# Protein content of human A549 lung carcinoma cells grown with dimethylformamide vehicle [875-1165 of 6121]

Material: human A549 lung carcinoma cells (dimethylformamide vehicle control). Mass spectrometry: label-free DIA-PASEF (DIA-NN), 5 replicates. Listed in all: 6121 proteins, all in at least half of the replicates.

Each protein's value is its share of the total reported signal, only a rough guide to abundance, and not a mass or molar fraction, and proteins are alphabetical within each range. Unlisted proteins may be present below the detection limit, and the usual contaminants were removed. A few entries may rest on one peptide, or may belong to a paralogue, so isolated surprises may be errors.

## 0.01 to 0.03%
ABCF2
ACADVL
ACTB
ADAM9
ADSS2
AK2
AK3
AKAP12
AKR1A1
ALDH18A1
ALDH9A1
ALKBH5
AP1G1
AP2A1
AP2A2
AP3B1
AP3D1
ARCN1
ARF4
ARHGAP1
ARL3
ARL8B
ARPC4
ARPC5
ASNS
ATP5F1C
ATP5MG
ATP5PD
ATP6V1A
ATP6V1B2
B2M
BCAT2
BCLAF1
BLMH
BUB3
BYSL
BZW1
C12orf57
CARHSP1
CARM1
CBX3
CD109
CD151
CDC42EP4
CDC73
CDK1
CELF1
CFAP36
CHCHD3
CHD4
CHMP3
CIAO1
CISD2
CNP
COASY
COG5
COX6B1
CSNK2A1
CTBP2
DAD1
DAZAP1
DDX21
DDX42
DDX50
DDX54
DEK
DHX8
DLST
DNAAF5
DNAH14
DNAJA2
DNM1
DNPH1
DPYSL3
DRG1
DUT
EIF2S1
EIF2S2
EIF3D
EIF3F
EIF3J
EIF4B
EIF4EBP1
EIF5B
EPRS1
ESD
ETHE1
EWSR1
FABP5
FAM120A
FARSA
FBL
FDPS
FSCN1
GALM
GAR1
GARS1
GFPT1
GMFB
GNAI3
GNB2
GOLT1B
GORASP2
GPRC5A
GTF3C5
HDAC1
HDLBP
HEXB
HINT2
HK1
HM13
HMGA1
HMGB1
HNRNPH3
HPS6
HSD17B12
HSPBP1
HTATSF1
IDE
IDH3A
IGF2R
IL18
INTS3
ITGAV
ITPA
JPT2
LACTB2
LIG1
LMAN2
LPP
LXN
LYPLA1
MANF
MAP7D1
MBNL1
MCM4
MCU
MFSD10
MGLL
MOGS
MRPL19
MUC5AC
MVP
MYO18A
MYO5A
MYOF
NAA25
NACA4P
NACC1
NAPA
NAXE
NCEH1
NDE1
NDUFA10
NDUFB4
NDUFB9
NDUFV1
NHERF1
NIPSNAP1
NIT2
NLN
NNMT
NOP58
NUDT21
NUP214
NUP50
NUP54
NXN
OAT
OSTC
PABPC4
PAFAH1B1
PAIP1
PATL1
PCMT1
PDCD4
PDCD5
PDCD6IP
PDXDC1
PES1
PFAS
PFDN2
PLAA
PNPO
POLR2J
POR
PPP3CA
PRAF2
PRDX3
PRDX4
PRKRA
PRMT5
PRORP
PRPF31
PRR3
PSIP1
PSMA3
PSMB1
PSMB3
PSMB5
PSMC4
PSMD1
PSMD11
PSMD3
PSMD4
PSMD5
PSMD6
PSME2
PSME4
PTPA
PYCARD
PYCR2
RAD23B
RALY
RBBP7
RBBP9
RBM12B
RBM14
RDH10
RNPS1
RPF2
RPL21
RPL3
RPS23
RPS27
RRP12
RSL1D1
RSU1
RTCB
SAFB
SAMM50
SAP18
SAR1A
SARS1
SCAF4
SCFD2
SCP2
SDHA
SEC23B
SEC31A
SEC61B
SEPTIN7
SEPTIN9
SF3A3
SFN
SGPL1
SIAE
SKIC3
SLC25A13
SLC25A4
SLFN13
SMYD3
SNRNP200
SOS1
SPAG9
SRSF11
SRSF2
SRSF6
SSBP1
STAT3
SUCLG1
SYNGR2
SYPL1
TBL3
TFRC
TNPO1
TNS3
TOMM40
TOP1
TP53I3
TPR
TRAM1
TSFM
TUBA1B
TUBB2A
TXNDC12
UBA6
UBE2D3
UFM1
UQCRC2
URM1
UTP3
VAPB
VBP1
VPS45
WARS1
WASHC5
WDR77
XPOT
XRCC1
YKT6